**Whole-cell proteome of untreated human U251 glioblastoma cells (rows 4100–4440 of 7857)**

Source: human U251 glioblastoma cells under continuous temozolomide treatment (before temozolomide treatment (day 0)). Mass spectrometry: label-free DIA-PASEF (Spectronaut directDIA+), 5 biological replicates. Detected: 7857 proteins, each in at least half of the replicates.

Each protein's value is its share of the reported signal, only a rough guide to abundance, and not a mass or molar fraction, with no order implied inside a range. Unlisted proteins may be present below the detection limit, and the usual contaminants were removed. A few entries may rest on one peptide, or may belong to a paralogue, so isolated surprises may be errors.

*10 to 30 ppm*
• ACADS
• ACBD7
• ACTR8
• AFG2B
• AGPAT1
• AGPAT3
• AKAP9
• ALDH1A2
• ALG13
• ANAPC2
• ANKLE2
• ANKRD13A
• ANKRD52
• ANKRD54
• APOBEC3C
• APOBEC3G
• APOE
• APTX
• ARAP3
• ARFGEF1
• ARFGEF3
• ARFIP2
• ARL1
• ARPC5L
• ARPIN
• ARRB2
• ATG16L1
• ATL2
• ATM
• ATOX1
• ATR
• ATRIP
• AUTS2
• BAIAP2
• BCL2L1
• BCL2L12
• BIN1
• BIRC5
• BMI1
• BNIP1
• BRCC3
• BRD7
• BRWD1
• C15orf40
• C2CD5
• CADM4
• CAMSAP1
• CAMSAP2
• CCDC50
• CCN5
• CDCA5
• CDK12
• CDK8
• CENATAC
• CEP131
• CFAP298
• CGGBP1
• CHAC2
• CHD7
• CHEK1
• CHPT1
• CKM
• CNPY4
• COMMD3
• COMMD9
• COPRS
• COPS5
• COQ8A
• COX16
• CPLANE2
• CPT2
• CTDP1
• CTPS2
• CUTA
• DACH1
• DAPK3
• DIAPH3
• DIP2A
• DLGAP5
• DMAC2
• DNAJB4
• DNAJC1
• DNMT3A
• DOHH
• DPYS
• DTX2
• EEF1AKMT4/EEF1AKMT4-ECE2
• ELL
• ELP4
• ENY2
• EPS15
• ERAP2
• ESPL1
• EXOC6B
• FAM114A1
• FAM219A
• FAM3C
• FARP2
• FBXL20
• FBXO42
• FEM1A
• FEM1B
• FIBP
• FMNL2
• FNBP1
• FNDC3B
• FSAF1
• FUCA2
• FUNDC2
• FYTTD1
• GATB
• GATD1
• GCC2
• GFER
• GHDC
• GLE1
• GLYR1
• GOLGA5
• GPATCH4
• GSKIP
• GUK1
• GYG1
• HIRIP3
• HJURP
• HMCES
• HMG20A
• HPCAL1
• HSPA14
• HSPG2
• IFI35
• IFT172
• IKBKB
• INSR
• INTS14
• INTS9
• IQANK1
• ITPR3
• ITSN2
• KAT7
• KDM2A
• KIF3B
• KNTC1
• KRI1
• KYAT1
• L3HYPDH
• LAMTOR1
• LDB1
• LENG8
• LMAN2L
• LYAR
• LYRM2
• LZIC
• MAP2K7
• MAP7D3
• MAPKAPK2
• MAPKAPK3
• MBD3
• MBLAC2
• MBOAT1
• MED20
• MED27
• MED31
• METAP2
• MMGT1
• MMS19
• MOB2
• MPC2
• MPDZ
• MRC2
• MRPL48
• MRPS11
• MRPS17
• MRPS21
• MRPS35
• MT-ND5
• MT-ND6
• MTA3
• MTARC2
• MTIF2
• MTM1
• MTMR8
• MTSS2
• MVB12A
• NAPB
• NCAPH2
• NCS1
• NDE1
• NDRG1
• NDUFA12
• NDUFA3
• NDUFA5
• NDUFS4
• NDUFV2
• NEMF
• NFIC
• NFKBIB
• NHSL3
• NMI
• NOM1
• NOP9
• NPM3
• NR3C1
• NRBF2
• NSMCE4A
• NTAQ1
• NTMT1
• NUP58
• OBI1
• OSBPL2
• OTUD4
• OTUD7B
• P3H3
• P4HTM
• PAAF1
• PACS2
• PALS1
• PANK4
• PARP14
• PARP16
• PCCA
• PDPK1
• PEA15
• PEX5
• PIAS1
• PIK3CA
• PIK3R1
• PLA2G15
• PLEKHA7
• PLGRKT
• POGLUT1
• POGLUT3
• POLR2K
• POLR3C
• POM121
• PPIL2
• PPP1R12C
• PPP1R2
• PPP1R37
• PRCC
• PRKD2
• PRKD3
• PRMT3
• PRR11
• PTGR1
• PTPMT1
• PTS
• QPCTL
• RAB29
• RAB35
• RAB4A
• RABL2A/RABL2B
• RALGAPB
• RBM19
• RBM7
• REPIN1
• RHOT1
• RINT1
• RIOX2
• RNASET2
• RNF181
• RPRD1A
• RSL24D1
• RTL8C
• RUNX1
• SAMD9
• SAT2
• SBF1
• SCAF4
• SCFD2
• SCO2
• SELENBP1
• SFSWAP
• SHOC2
• SHQ1
• SIRT6
• SLAIN2
• SLC19A1
• SLC31A1
• SLC35F6
• SLC37A4
• SLC39A11
• SLCO4A1
• SMAD2
• SNRNP27
• SOX9
• SPEN
• SPG11
• SQLE
• ST3GAL2
• STRBP
• STRIP1
• STX12
• STXBP3
• SYNJ1
• SYNRG
• TAMM41
• TANC1
• TBCEL
• TBP
• TECTA
• TFIP11
• THNSL1
• TLK1
• TMEM230
• TMEM259
• TNFAIP2
• TNFRSF10B
• TNK2
• TONSL
• TOP3A
• TOX3
• TPBG
• TRAPPC1
• TRAPPC12
• TRDMT1
• TRIM32
• TRMT61B
• TSC2
• TSC22D2
• TUBG1
• UBE2C
• UBE2G1
• UBIAD1
• URI1
• USP16
• UXS1
• VPS13C
• VPS36
• VPS72
• VTI1B
• WASF1
• WASH3P/WASH2P
• WDR26
• YIPF3
• YJU2
• YPEL5
• ZNF280C
• ZNF608
• ZNF620
• ZNF687
• ZNHIT2